**Mus musculus Immunoglobulin kappa variable 6-20 (Igkv6-20)**

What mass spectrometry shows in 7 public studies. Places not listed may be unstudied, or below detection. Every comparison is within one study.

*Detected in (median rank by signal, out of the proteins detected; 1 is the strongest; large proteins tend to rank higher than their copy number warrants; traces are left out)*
• efferent mesenteric lymph; #180 of 350 (1 study)
• afferent mesenteric lymph; #190 of 330 (1 study)
• bloodstream-form parasites (Trypanosoma brucei brucei with Mus musculus); #780 of 5300 (1 study)
• synovial fluid; #980 of 2000 (1 study)
• cerebrospinal fluid; #1400 of 2200 (1 study)
• spleen; #4400 of 8300 (1 study)
• colon; #5000 of 7500 (1 study)

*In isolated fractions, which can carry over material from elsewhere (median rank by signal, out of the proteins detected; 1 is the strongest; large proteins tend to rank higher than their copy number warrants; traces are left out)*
• blood serum, VLDL; #53 of 960 (1 study)
• blood serum, chylomicrons; #41 of 320 (1 study)
• blood serum, depleted of abundant proteins; #140 of 570 (1 study)

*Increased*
• 12 days after Trypanosoma brucei brucei infection vs before infection, in control Black mice — blood plasma of C57BL/6 (Black) mice — 8.1x (n=3)
• 12 days after Trypanosoma brucei brucei infection vs before infection, in haptoglobin-knockout mice — blood plasma of haptoglobin-knockout mice — 12x (n=3)